## TG 20:5_38:5

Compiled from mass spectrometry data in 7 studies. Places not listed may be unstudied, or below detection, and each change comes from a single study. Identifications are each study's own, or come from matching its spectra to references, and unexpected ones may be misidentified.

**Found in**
blood plasma (Homo sapiens) | 3 studies
liver (Mus musculus) | 2 studies
umbilical cord blood plasma (Homo sapiens) | 1 study
liver tumor (Mus musculus) | 1 study

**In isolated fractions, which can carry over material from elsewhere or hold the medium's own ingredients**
SH-SY5Y cells, endolysosomes (Homo sapiens) | 1 study

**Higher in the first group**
high fat diet vs control diet, both PBS injected, in liver of adult male C57BL/6N mice: 6× (n=4)

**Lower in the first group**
chronic 10% CCl4 vs olive oil control, in liver of adult male mice: 1.5× (n=6)